BT_2049 (Transcriptional regulator) in Bacteroides thetaiotaomicron

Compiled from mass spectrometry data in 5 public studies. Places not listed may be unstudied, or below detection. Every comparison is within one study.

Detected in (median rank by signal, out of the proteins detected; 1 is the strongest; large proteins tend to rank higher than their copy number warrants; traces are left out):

cultured cells — rank 910 of 1900 (4 studies, 400 to 1200)
cultured cells (Bacteroides thetaiotaomicron with Agathobacter rectalis) — rank 1100 of 2000 (1 study)

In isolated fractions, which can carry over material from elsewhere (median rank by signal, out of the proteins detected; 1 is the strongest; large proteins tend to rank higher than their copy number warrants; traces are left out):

cultured cells, membranes — rank 880 of 3200 (1 study)